Title: TG 18:1_18:1_18:2

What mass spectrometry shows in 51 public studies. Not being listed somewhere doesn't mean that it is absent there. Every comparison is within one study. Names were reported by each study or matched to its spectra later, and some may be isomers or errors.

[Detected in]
- liver (Mus musculus)  6 studies
- blood serum (Mus musculus)  3 studies
- blood plasma (Homo sapiens)  2 studies
- left ventricle (Homo sapiens)  2 studies
- MIA PaCa-2 cells (Homo sapiens)  2 studies
- ear skin (Mus musculus)  2 studies
- heart (Mus musculus)  2 studies
- blood plasma (Mus musculus)  2 studies
- basal ganglia (Mus musculus)  2 studies
- cerebellum (Mus musculus)  2 studies
- cerebral cortex (Mus musculus)  2 studies
- hippocampus (Mus musculus)  2 studies
- hypothalamus (Mus musculus)  2 studies
- medulla (Mus musculus)  2 studies
- midbrain (Mus musculus)  2 studies
- olfactory bulb (Mus musculus)  2 studies
- pons (Mus musculus)  2 studies
- thalamus (Mus musculus)  2 studies
- right ventricle (Ovis aries)  2 studies
- blood plasma (Rattus norvegicus)  2 studies
- aerial parts (Arabidopsis thaliana)  1 study
- Abram cells (Canis lupus familiaris)  1 study
- Angus cells (Canis lupus familiaris)  1 study
- C2 cells (Canis lupus familiaris)  1 study
- CML6M cells (Canis lupus familiaris)  1 study
- CMT12 cells (Canis lupus familiaris)  1 study
- CMT27 cells (Canis lupus familiaris)  1 study
- D17 cells (Canis lupus familiaris)  1 study
- Den-HSA cells (Canis lupus familiaris)  1 study
- Gracie cells (Canis lupus familiaris)  1 study
- HMPOS cells (Canis lupus familiaris)  1 study
- Jones cells (Canis lupus familiaris)  1 study
- Moresco cells (Canis lupus familiaris)  1 study
- OSA8 cells (Canis lupus familiaris)  1 study
- Tyler1 cells (Canis lupus familiaris)  1 study
- skeletal muscle (Danio rerio)  1 study
- head (Drosophila melanogaster)  1 study
- whole body (Haemonchus contortus)  1 study
- latex (Hevea brasiliensis)  1 study
- latex (Hevea guianensis)  1 study
- latex (Hevea pauciflora)  1 study
- latex (Hevea spruceana)  1 study
- HEK293 cells (Homo sapiens)  1 study
- CD4+ T cells (Homo sapiens)  1 study
- breast milk (Homo sapiens)  1 study
- blood serum (Homo sapiens)  1 study
- jejunum lumen (Homo sapiens)  1 study
- bone (Homo sapiens)  1 study
- superior frontal grey matter (Homo sapiens)  1 study
- superior frontal white matter (Homo sapiens)  1 study
- superior parietal grey matter (Homo sapiens)  1 study
- superior parietal white matter (Homo sapiens)  1 study
- A375 cells (Homo sapiens)  1 study
- U2OS cells (Homo sapiens)  1 study
- PANC-1 cells (Homo sapiens)  1 study
- blood (Homo sapiens)  1 study
- dorsolateral prefrontal cortex (Homo sapiens)  1 study
- adrenal gland (Mus musculus)  1 study
- brain (Mus musculus)  1 study
- brown adipose tissue (Mus musculus)  1 study
- eye (Mus musculus)  1 study
- feces (Mus musculus)  1 study
- kidney (Mus musculus)  1 study
- skeletal muscle (Mus musculus)  1 study
- small intestine (Mus musculus)  1 study
- testis (Mus musculus)  1 study
- white adipose tissue (Mus musculus)  1 study
- retina (Mus musculus)  1 study
- blood serum (Mus musculus with Toxoplasma gondii)  1 study
- lung (Mus musculus)  1 study
- lung (Mus musculus with Mycobacterium tuberculosis)  1 study
- adipose tissue (Mus musculus)  1 study
- inguinal adipose tissue (Mus musculus)  1 study
- perigonadal adipose tissue (Mus musculus)  1 study
- bone marrow myeloid cells (Mus musculus)  1 study
- liver tumor (Mus musculus)  1 study
- bone marrow-derived macrophages (Mus musculus)  1 study
- perigonadal white adipose tissue (Mus musculus)  1 study
- aerial parts (Oryza sativa)  1 study
- blood serum (Rattus norvegicus)  1 study
- gastrocnemius muscle (Rattus norvegicus)  1 study
- heart (Rattus norvegicus)  1 study
- kidney (Rattus norvegicus)  1 study
- lung (Rattus norvegicus)  1 study
- liver (Rattus norvegicus)  1 study
- aerial parts (Solanum melongena)  1 study

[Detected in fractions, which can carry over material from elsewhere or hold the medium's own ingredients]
- heart, mitochondria (Mus musculus)  1 study
- skeletal muscle, mitochondria (Mus musculus)  1 study
- blood plasma, lipoprotein fractions (Mus musculus)  1 study

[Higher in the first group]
- diabetic kidney disease vs healthy control [blood plasma of adult human donors]: 1.6x (n=15)
- LPS plus IFNγ vs untreated [bone marrow-derived macrophages from mice]: 41x (n=4)
- PFOA vs vehicle [liver of female humanized PPARa mice]: 2x (n=6)
- PFOA vs vehicle [liver of male humanized PPARa mice]: 2.6x (n=5)
- 3 days after induction of differentiation vs preadipocytes [primary human subcutaneous white preadipocytes expanded in culture and differentiated into adipocytes]: 4.2x (n=3)
- dimerizer (8 h) vs untreated [human U2OS osteosarcoma cells expressing Dmr-PERK]: 1.6x (n=3)
- dimerizer (24 h) vs untreated [human U2OS osteosarcoma cells expressing Dmr-PERK]: 2.2x (n=3)

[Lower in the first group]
- swim training (4 weeks) vs non-swimming [blood plasma of adult male FVB/N mice]: 1.6x (n=6)
- whole-body Gclc knockout vs wild type, both tamoxifen-treated [serum of adult mice]: 7.5x (n=4)
- Spade vs wild type at 10 weeks [ear skin of mice at 10 weeks of age]: 3.8x (n=3)
- severe transverse aortic constriction vs sham surgery [hearts (ventricles) of adult male FVB/N mice]: 1.9x (n=5)
- 8 weeks of endurance training vs sedentary control [heart of adult male F344 rats]: 1.6x (n=5)
- 12 weeks after Mycobacterium tuberculosis infection vs uninfected [lung of adult female BALB/c mice]: 2.4x (n=5)